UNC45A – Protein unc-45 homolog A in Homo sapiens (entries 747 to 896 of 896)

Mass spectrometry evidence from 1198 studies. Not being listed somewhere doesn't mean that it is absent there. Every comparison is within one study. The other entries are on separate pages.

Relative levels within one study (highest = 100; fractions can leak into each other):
- SW1990 cells 100, PANC-1 cells 84, Panc 10.05 cells 69, AsPC-1 cells 52, down to HPAC cells 48
- PLC/PRF/5 cells 100, HuH-1 cells 81, PH5CM-LTb1 cells 81, PH5CH cells 73, down to SNU-182 cells 33
- NCI-H1437 cells culture medium 100, NCI-H1975 cells culture medium 84, NCI-H23 cells culture medium 45
- CaOV3 cells 100, SK-OV-3 cells 74, JHOC-5 cells 69, IGROV1 cells 65, down to A2780 cells 44
- K562 cells 100, MOLM-16 cells 92, NOMO-1 cells 38
- fractions of MDA-MB-231 cells: blebbisomes 100, small extracellular vesicles 80, motile vesicles 80, large extracellular vesicles 50

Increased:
- SARS-CoV-2 infection (24 h) vs mock [human Calu-3 cells]: 1.4-fold (n=3)
- conversion into adipocyte-like cells vs non-converted fibroblasts [normal human dermal fibroblasts cultured in vitro]: 1.5-fold (n=6)
- UVA irradiation (24 h) vs unirradiated [human HaCaT keratinocyte cell line]: 1.8-fold (n=5)
- HNF4A DNA-binding domain deletion vs wild type, at day 9 [hepatic progenitor cells (day 9 of differentiation) derived from human embryonic stem cells]: 1.7-fold (n=4)
- SARS-CoV infection (48 h) vs mock [human Huh7 hepatoma cells]: 1.3-fold (n=3)
- TNFα and IL-1β stimulation (14 days) vs unstimulated [small extracellular vesicles from the supernatant of human iPSC-derived astrocytes]: 1.7-fold (n=5)
- pro-fibrotic conditions (no bFGF, higher seeding density) vs control (bFGF) [decellularized extracellular matrix deposited by iPSC-derived cardiac fibroblasts]: 2.1-fold (n=3)
- day 17 of differentiation vs day 0 [human induced pluripotent stem cells differentiated into keratinocytes in culture]: 1.7-fold (n=5)
- hepatocellular carcinoma tumor vs adjacent non-tumor tissue [liver tissue from patients with hepatocellular carcinoma]: 2.8-fold (n=124)
- hepatocellular carcinoma vs intrahepatic cholangiocarcinoma on normal liver [fresh-frozen tumour tissue from patients with liver or bile duct cancers]: 2.3-fold (n=6)
- lymphocyte-rich hepatocellular carcinoma vs adjacent normal tissue [formalin-fixed paraffin-embedded liver tissue from patients with hepatocellular carcinoma]: 1.6-fold (n=13)
- hepatocellular carcinoma tumor vs adjacent non-tumorous liver [immune cell-depleted cell pellets (tumor, hepatocyte and stromal cells) from liver tissue of patients with hepatocellular carcinoma]: 1.7-fold (n=29)
- CPYPP (10 µM, 24 h) vs untreated [human MDA-MB-435 cells]: 2.4-fold (n=2)
- pancreatoblastoma vs normal [formalin-fixed paraffin-embedded pancreas tissue from people]: 1.6-fold (n=9)
- pancreatic ductal adenocarcinoma vs normal [formalin-fixed paraffin-embedded pancreas tissue from people]: 1.8-fold (n=9)
- 2 days after wounding vs 1 day after wounding [full-thickness skin biopsies from leg wounds of healthy older adults]: 1.3-fold (n=14)
- 7 days after wounding vs 1 day after wounding [full-thickness skin biopsies from leg wounds of healthy older adults]: 1.3-fold (n=14)
- type B3 thymoma vs type A thymoma [human thymus tissue]: 2.6-fold (n=5)

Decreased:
- 22Rv1 prostate cancer cells vs benign RWPE-1 cells, both in MEM [human 22Rv1 prostate cancer cells vs human RWPE-1 benign prostate epithelial cells]: 1.7-fold (n=3)
- BT-549 triple-negative breast cancer cells vs non-tumorigenic MCF-10A cells [human BT-549 breast cancer cells vs human MCF-10A breast epithelial cells]: 1.8-fold (n=9)
- day 70 vs day 0 of differentiation [human cerebral organoids derived from stem cells]: 1.3-fold (n=4)
- cortical organoids (IDMA medium) vs undifferentiated iPSCs [10-week cortical organoids differentiated from human induced pluripotent stem cells vs human induced pluripotent stem cells (UCLiOO017-A-1 line)]: 21-fold (n=3)
- cortical organoids (BrainPhys medium) vs undifferentiated iPSCs [10-week cortical organoids differentiated from human induced pluripotent stem cells vs human induced pluripotent stem cells (UCLiOO017-A-1 line)]: 19-fold (n=3)
- 14 days of differentiation (PBS) vs undifferentiated [human neural stem cells differentiated in culture for 14 days vs human neural stem cells in culture]: 1.5-fold (n=3)
- 30 days of differentiation vs undifferentiated stem cells [human neocortex-derived neuroepithelial stem cell cultures]: 3.6-fold (n=3)
- 60 days of differentiation vs undifferentiated stem cells [human neocortex-derived neuroepithelial stem cell cultures]: 3.5-fold (n=3)
- 90 days of differentiation vs undifferentiated stem cells [human neocortex-derived neuroepithelial stem cell cultures]: 2.9-fold (n=3)
- 120 days of differentiation vs undifferentiated stem cells [human neocortex-derived neuroepithelial stem cell cultures]: 3.7-fold (n=2)
- Barrett's esophagus vs normal esophagus [esophageal biopsies from humans]: 1.8-fold (n=5)
- MRPS27 knockout vs wild type [human HEK293 cells]: 2.4-fold (n=4)
- cPDS vs untreated [human HEK293T cells]: 1.5-fold (n=5)
- TIMMDC1 knockout vs wild type [human HEK293T cells]: 1.5-fold (n=3)
- day 12 of hepatogenic differentiation vs day 0 undifferentiated [human induced pluripotent stem cells undergoing hepatogenic differentiation]: 1.6-fold (n=4)
- day 12 of HC3X differentiation vs day 0 undifferentiated [human induced pluripotent stem cells undergoing hepatogenic differentiation]: 2-fold (n=4)
- day 20 of HC3X differentiation vs day 0 undifferentiated [human induced pluripotent stem cells undergoing hepatogenic differentiation]: 2.3-fold (n=4)
- narciclasine (24 h) vs DMSO [human HMC3 microglial cells]: 1.5-fold (n=3)
- day 7 vs day 0 of differentiation [human imBMEP-A immortalized bone marrow erythroid progenitor cells]: 2.2-fold (n=8)
- Ngn2-induced neurons (18 days) vs hiPSCs [human hiPSC-derived Ngn2-induced neurons vs human hiPSCs]: 2.8-fold (n=2)
- day 4 vs day 0 of neuronal differentiation [H9 human embryonic stem cells differentiating into induced neurons by NGN2 induction]: 1.5-fold (n=2)
- day 6 vs day 0 of neuronal differentiation [H9 human embryonic stem cells differentiating into induced neurons by NGN2 induction]: 1.8-fold (n=2)
- day 8 vs day 0 of neuronal differentiation [H9 human embryonic stem cells differentiating into induced neurons by NGN2 induction]: 1.8-fold (n=2)
- day 10 vs day 0 of neuronal differentiation [H9 human embryonic stem cells differentiating into induced neurons by NGN2 induction]: 2.2-fold (n=2)
- day 12 vs day 0 of neuronal differentiation [H9 human embryonic stem cells differentiating into induced neurons by NGN2 induction]: 2.8-fold (n=2)
- day 7 of neuronal induction vs undifferentiated iPSCs [human iPSC-derived cells carrying doxycycline-inducible NGN2, cultured feeder-free]: 1.9-fold (n=3)
- day 14 of neuronal induction vs undifferentiated iPSCs [human iPSC-derived cells carrying doxycycline-inducible NGN2, cultured feeder-free]: 2.2-fold (n=3)
- iPSC 201B7 vs parental dermal fibroblasts [human induced pluripotent stem cells 201B7 vs human dermal fibroblasts HDF1388 in culture]: 2.4-fold (n=3)
- aneurysm tissue without thrombus vs control aorta [infrarenal abdominal aorta tissue from human adults]: 3.9-fold (n=5)
- day 60 vs day 5 of maturation, wild type [human iPSC-derived cardiomyocytes]: 5.8-fold (n=3)
- day 7 of neuronal differentiation vs undifferentiated iPSCs [human KOLF2.1J iPSCs differentiated into neurons in culture]: 3.1-fold (n=5)
- day 10 of neuronal differentiation vs undifferentiated iPSCs [human KOLF2.1J iPSCs differentiated into neurons in culture]: 4.5-fold (n=5)
- day 14 of neuronal differentiation vs undifferentiated iPSCs [human KOLF2.1J iPSCs differentiated into neurons in culture]: 1.7-fold (n=5)
- day 21 of neuronal differentiation vs undifferentiated iPSCs [human KOLF2.1J iPSCs differentiated into neurons in culture]: 1.7-fold (n=5)
- day 5 vs day 0 of doxycycline-induced NGN3 differentiation [human NGN3-inducible iPSC-derived neurons (NGN3m line) differentiated in culture]: 1.7-fold (n=3)
- day 5 vs day 3 of doxycycline-induced NGN3 differentiation [human NGN3-inducible iPSC-derived neurons (NGN3m line) differentiated in culture]: 1.6-fold (n=3)
- day 7 of differentiation vs day 0 iPSCs [human Ff-I01 iPSCs differentiated into hepatocyte-like cells in 2D culture]: 1.5-fold (n=3)
- day 11 of differentiation vs day 0 iPSCs [human Ff-I01 iPSCs differentiated into hepatocyte-like cells in 2D culture]: 1.6-fold (n=3)
- day 13 of differentiation vs day 0 iPSCs [human Ff-I01 iPSCs differentiated into hepatocyte-like cells in 2D culture]: 1.7-fold (n=3)
- day 17 of differentiation vs day 0 iPSCs [human Ff-I01 iPSCs differentiated into hepatocyte-like cells in 2D culture]: 2.3-fold (n=2)
- day 21 of differentiation vs day 0 iPSCs [human Ff-I01 iPSCs differentiated into hepatocyte-like cells in 2D culture]: 1.4-fold (n=3)
- differentiation day 2 (48 h) vs proliferating myoblasts (day -1) [immortalized human KM155C25 skeletal muscle satellite cells]: 1.3-fold (n=3)
- differentiation day 3 (72 h) vs proliferating myoblasts (day -1) [immortalized human KM155C25 skeletal muscle satellite cells]: 1.5-fold (n=3)
- differentiation day 4 (96 h) vs proliferating myoblasts (day -1) [immortalized human KM155C25 skeletal muscle satellite cells]: 1.6-fold (n=3)
- day 15 of differentiation vs day 0, wild type [human LUHMES cells differentiated towards neurons in culture]: 1.8-fold (n=3)
- 500 nM brequinar (7 days) vs DMSO [human PaTu-8902 pancreatic cancer cells]: 1.4-fold (n=3)
- 5 uM brequinar (7 days) vs DMSO [human PaTu-8902 pancreatic cancer cells]: 1.5-fold (n=3)
- PC3 prostate cancer cells vs benign RWPE-1 cells, both in MEM [human PC3 prostate cancer cells vs human RWPE-1 benign prostate epithelial cells]: 1.8-fold (n=3)
- retinoic acid (7 days) vs vehicle [human SH-SY5Y neuroblastoma cells]: 3.1-fold (n=3)
- TNF plus cycloheximide (24 h) vs before treatment [culture supernatant of human THP-1 cells]: 5.2-fold (n=4)

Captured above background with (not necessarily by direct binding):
- RAF1 K375M-TurboID vs GFP-TurboID, both in full medium [streptavidin pull-downs of biotinylated proteins from human cells with doxycycline-inducible TurboID fusions]: 2.5-fold (n=3)
- RAF1 K375M-TurboID vs GFP-TurboID, both serum starved for 20 h [streptavidin pull-downs of biotinylated proteins from human cells with doxycycline-inducible TurboID fusions]: 2.3-fold (n=3)
- RAF1 K375M-TurboID vs GFP-TurboID, both amino acid starved for 30 min [streptavidin pull-downs of biotinylated proteins from human cells with doxycycline-inducible TurboID fusions]: 3-fold (n=3)
- RAF1 catalytic domain-TurboID vs GFP-TurboID, both serum starved for 20 h [streptavidin pull-downs of biotinylated proteins from human cells with doxycycline-inducible TurboID fusions]: 2-fold (n=3)
- RAF1 catalytic domain-TurboID vs GFP-TurboID, both amino acid starved for 30 min [streptavidin pull-downs of biotinylated proteins from human cells with doxycycline-inducible TurboID fusions]: 2.4-fold (n=3)
- anti-Protrudin immunoprecipitation vs no-antibody control [immunoprecipitates from DSP-crosslinked human HCT116 cells]: 2.8-fold (n=3)
- ZCCHC4-GFP pull-down vs GFP alone [anti-GFP pull-downs from human HEK293 cells expressing ZCCHC4-GFP vs anti-GFP pull-downs from human HEK293 cells expressing GFP]: quantified only in ZCCHC4-GFP (n=6)
- APEX2-CFTR WT pull-down vs non-transfected cells [streptavidin pull-downs of biotinylated proteins from human HEK293 cells]: 5-fold (n=3)
- TurboID-CFTR WT pull-down vs non-transfected cells [streptavidin pull-downs of biotinylated proteins from human HEK293 cells]: 3.3-fold (n=4)
- FLAG-RhoA induced with doxycycline vs no doxycycline [anti-FLAG pull-downs from human HEK293 cells stably expressing Gαq with doxycycline-inducible FLAG-RhoA]: 6.5-fold (n=3)
- FAME immunoprecipitation vs negative control immunoprecipitation [immunoprecipitates from human HEK293 cells expressing mouse FAME]: 3.1-fold (n=6)
- APEX2-ULK1 vs APEX2 alone, both with non-targeting siRNA [APEX2 proximity-labelling streptavidin pull-downs from human HEK293 Flp-In T-REx cells]: 3.4-fold (n=3)
- GFP-MGF360-21R pull-down vs GFP alone [anti-GFP pull-downs from human HEK293 cells infected with ASFV]: 4.3-fold (n=3)
- HA-miniTurboID-DPP9 pull-down vs DPP9 knockout cells without bait [streptavidin pull-downs of biotinylated proteins from human HEK293 DPP9 knockout Flp-In T-REx cells]: quantified only in mTB-DPP9 bait (n=3)
- HA-miniTurboID-DPP9 S730A pull-down vs cells without bait, both with thapsigargin [streptavidin pull-downs of biotinylated proteins from human HEK293 DPP9 knockout Flp-In T-REx cells]: 15-fold (n=2)
- BirA*-LSD1 pull-down vs BirA*-NLS [streptavidin pull-downs from human HEK293T cells transiently expressing BirA* fusion proteins]: 2.4-fold (n=3)
- BirA*-CoREST1 pull-down vs BirA*-NLS [streptavidin pull-downs from human HEK293T cells transiently expressing BirA* fusion proteins]: 2.2-fold (n=3)
- Strep-Nsp8 (with Nsp7) pull-down vs mock-transfected control pull-down [Strep pull-downs from human HEK293T cells]: quantified only in Strep-Nsp8 with Nsp7 (n=3)
- miniTurbo-CSNK1G1 (30 min biotin) vs miniTurbo-V5 alone (60 min biotin) [streptavidin pull-downs from human HEK293T cells]: 3.2-fold (n=3)
- FAM134C homodimer pull-down vs Venus fragments alone [anti-GFP pull-downs from human HEK293T cells transiently expressing split-Venus fragments]: 8.2-fold (n=3)
- PSMC2-BirA* pull-down vs BirA* alone [streptavidin pull-downs from human HEK293T (Flp-In T-REx 293) cells with tetracycline-induced expression of the biotin ligase BirA*, grown with biotin]: 5.1-fold (n=4)
- EGFP-SEPT6 with RID-CA pull-down vs empty vector control [anti-EGFP pull-downs from human HEK293T cells]: 2.7-fold (n=3)
- FLAG-USP19 pull-down vs FLAG-MXRA8 pull-down [anti-FLAG pull-downs from human HEK293T cells]: 2.8-fold (n=4)
- AKAP2 pull-down vs empty vector pull-down [Strep-Tactin pull-downs from human HEK293T cells]: quantified only in AKAP2 bait (n=3)
- MCP-BEL1-VP16x2 pull-down vs unfused MCP pull-down [anti-FLAG pull-downs from human HEK293T cells expressing dCas9 and a CXCR4-targeting gRNA]: quantified only in BEL1-VP16x2 (n=4)
- MCP-VP16x2-BEL1 pull-down vs unfused MCP pull-down [anti-FLAG pull-downs from human HEK293T cells expressing dCas9 and a CXCR4-targeting gRNA]: quantified only in VP16x2-BEL1 (n=4)
- MCP-VIRF2-ICP4-11-MLLx3 pull-down vs unfused MCP pull-down [anti-FLAG pull-downs from human HEK293T cells expressing dCas9 and a CXCR4-targeting gRNA]: quantified only in VIRF2-ICP4-MLLx3 (n=4)
- FLAG-BGRL pull-down vs empty vector [anti-FLAG pull-downs from human HKE3 cells]: 2.4-fold (n=8)
- IRE1α-TurboID vs V5-TurboID control, both with DMSO [streptavidin pull-downs of biotinylated proteins from human HMC-1.2 mast cell leukemia cells expressing IRE1α-TurboID vs streptavidin pull-downs of biotinylated proteins from human HMC-1.2 mast cell leukemia cells expressing V5-TurboID]: 14-fold (n=3)
- IRE1α-TurboID vs V5-TurboID control, both with tunicamycin [streptavidin pull-downs of biotinylated proteins from human HMC-1.2 mast cell leukemia cells expressing IRE1α-TurboID vs streptavidin pull-downs of biotinylated proteins from human HMC-1.2 mast cell leukemia cells expressing V5-TurboID]: 3.3-fold (n=3)
- IRE1β-TurboID vs V5-TurboID control, both with DMSO [streptavidin pull-downs of biotinylated proteins from human HMC-1.2 mast cell leukemia cells expressing IRE1β-TurboID vs streptavidin pull-downs of biotinylated proteins from human HMC-1.2 mast cell leukemia cells expressing V5-TurboID]: 46-fold (n=3)
- IRE1β-TurboID vs V5-TurboID control, both with tunicamycin [streptavidin pull-downs of biotinylated proteins from human HMC-1.2 mast cell leukemia cells expressing IRE1β-TurboID vs streptavidin pull-downs of biotinylated proteins from human HMC-1.2 mast cell leukemia cells expressing V5-TurboID]: 11-fold (n=3)
- anti-AAK1 IP from wild-type vs AAK1 knockout cells [anti-AAK1 immunoprecipitates from human hTERT RPE1 cells]: 4.4-fold (n=4)
- TRIM24 pull-down vs IgG [RIME pull-downs from human MCF-7 cells]: 2.2-fold (n=4)
- IFNAR2-TurboID vs Lyn11-GFP-TurboID, no IFN-α2 [streptavidin pull-downs of biotinylated proteins from human MRC-5/hTERT lung fibroblasts expressing TurboID fusions]: quantified only in IFNAR2 0 min (n=3)
- surface biotinylation pull-down vs non-biotinylated control [KMT2A-rearranged B-cell precursor acute lymphoblastic leukemia patient-derived xenograft cells isolated from spleens of NSG mice]: 2.3-fold (n=11)
- GFP-WDR34 wild type pull-down vs GFP alone [GFP-Trap pull-downs from human RPE1 WDR34 knockout cells stably expressing GFP-tagged proteins]: 2.1-fold (n=2)
- APEX2-CCNF biotinylation with biotin-phenol vs without biotin-phenol [streptavidin pull-downs from human SH-SY5Y cells stably expressing myc-APEX2-CCNF]: 5-fold (n=3)
- HA-FLAG-CCNF pull-down vs HA-FLAG-TBC1D7 pull-down [anti-HA pull-downs from human SH-SY5Y cells stably expressing HA-FLAG-tagged proteins]: 2.9-fold (n=3)
- anti-phospho-STAT3 (Y705) pull-down vs IgG control pull-down, scrambled siRNA [pull-downs from human primary CD4+ T cells differentiated in culture into Th17 cells]: quantified only in Scrambled pSTAT3 (n=4)
- GFP-FAM134B pull-down vs GFP alone [anti-GFP pull-downs from human U2OS cells]: quantified only in FAM134B DMSO (n=3)
- APEX2-ULK1 wild type vs APEX2 alone, both tethered to mitochondria [APEX2 proximity-labelling streptavidin pull-downs from human U2OS Flp-In T-REx cells expressing mitochondria-anchored FRB-FIS1]: 3.3-fold (n=3)

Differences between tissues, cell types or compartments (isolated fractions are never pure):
- embryonal carcinoma cells vs foreskin fibroblasts [Homo sapiens]: 1.8-fold lower (n=3)
- immune-enriched vs tumor-enriched cellular neighborhood [archival FFPE triple-negative breast cancer tissue, laser-microdissected cellular neighborhoods]: 2-fold lower (n=4)
- nucleus vs cytosol, resting cells [Homo sapiens CD4+ T cells]: 4.2-fold lower (n=3)
- membrane/organelle fraction vs cytosol, resting cells [Homo sapiens CD4+ T cells]: 3.7-fold lower (n=3)
- isolated cerebral vessels vs bulk cortical tissue [cortical brain tissue of healthy adult humans]: 3.9-fold higher (n=4)
- nucleus vs cytoplasm in mock-infected cells [Homo sapiens cultured cells]: 3.3-fold lower (n=4)
- supermeres vs extracellular vesicle pellet, 3D culture [conditioned medium of human DiFi colorectal cancer cells]: quantified only in EV pellet 3D (n=3)
- embryonic stem cells vs foreskin fibroblasts [Homo sapiens]: 1.7-fold lower (n=3)
- fibroblasts vs iPSCs [Homo sapiens]: 1.4-fold higher (n=3)
- HCT116 vs HCT15 cells, both with BSA vehicle [Homo sapiens]: 1.6-fold higher (n=6)
- nuclear fraction vs cytoplasmic fraction [Homo sapiens HEK293F cells]: 2.8-fold lower (n=4)
- microsomes vs cell lysate [human HEK293T cells expressing cleavable epitope-tagged SEC61b]: 1.5-fold lower (n=3)
- hepatic stellate cells vs hepatocytes [Homo sapiens]: 4.5-fold higher (n=3)
- HT-29 cells vs iPSCs [Homo sapiens]: 1.4-fold higher (n=3)
- KURAMOCHI vs CAOV3 cells [Homo sapiens]: 1.8-fold lower (n=6)
- liver sinusoidal endothelial cells vs hepatocytes [Homo sapiens]: 7.6-fold higher (n=3)
- nucleus vs cytosol [human neural stem cells]: 1.6-fold lower (n=4)
- RKO cells vs iPSCs [Homo sapiens]: 1.4-fold higher (n=3)

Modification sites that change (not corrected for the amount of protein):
- S4 phosphorylation (Q9H3U1): 30 min anti-IgM stimulation vs unstimulated, both with DMSO solvent [human BL-2 Burkitt lymphoma cells]: 1.5-fold lower (n=2)
- S4 phosphorylation (Q9H3U1): cisplatin for 24 h vs untreated, V5-CT45 cells [human OVCAR5 ovarian cancer cells]: quantified only in CT45 cisplatin 24h (n=4)
- S4 and/or T8 phosphorylation (Q9H3U1): CT45 siRNA vs control siRNA, carboplatin [human 59M ovarian cancer cells]: 3.2-fold lower (n=4)
- S472 phosphorylation (Q9H3U1): glucagon vs vehicle [human hepatocellular carcinoma cells, phosphopeptide-enriched]: 6-fold higher (n=4)
- T15 phosphorylation (Q9H3U1): CT45 siRNA vs control siRNA, carboplatin [human 59M ovarian cancer cells]: quantified only in siCtrl carboplatin (n=4)
- T15 phosphorylation (Q9H3U1): DYRK1B-SFB overexpression (doxycycline, 36 h) vs DYRK1B control line [human RPE1 epithelial cells]: 1.7-fold higher (n=2)
- T15 phosphorylation (Q9H3U1): 8 days vs 0 min of differentiation [human pluripotent stem cells differentiating into cerebral organoids]: 1.4-fold lower (n=4)
- T2 phosphorylation (Q9H3U1): doxycycline-induced KRAS G12D vs vehicle [human iPSC-derived alveolar epithelial type 2 cells carrying doxycycline-inducible KRAS G12D]: 1.4-fold lower (n=4)
- T8 phosphorylation (Q9H3U1): 30 min anti-IgM stimulation vs unstimulated, both with DMSO solvent [human BL-2 Burkitt lymphoma cells]: 1.3-fold lower (n=2)
- T8 phosphorylation (Q9H3U1): 10% serum (10 min) vs untreated [human BT-474 cells]: 1.7-fold lower (n=4)
- T8 phosphorylation (Q9H3U1): 10% serum (10 min) vs untreated [human cardiac myocytes (HCM) in culture]: 4.4-fold lower (n=4)
- T8 phosphorylation (Q9H3U1): 10% serum (10 min) vs untreated [human HaCaT cells]: 1.9-fold lower (n=4)
- T8 phosphorylation (Q9H3U1): 10% serum (10 min) vs untreated [human ML-1 cells]: 2-fold lower (n=4)
- T8 phosphorylation (Q9H3U1): USP7 inhibitor (4 h) vs untreated [human retinal pigment epithelial cells]: 1.5-fold higher (n=2)
- T8 phosphorylation (Q9H3U1): DYRK1B-SFB overexpression (doxycycline, 36 h) vs DYRK1B control line [human RPE1 epithelial cells]: 1.5-fold higher (n=2)
- T8 phosphorylation (Q9H3U1): 8 days vs 0 min of differentiation [human pluripotent stem cells differentiating into cerebral organoids]: 1.5-fold lower (n=4)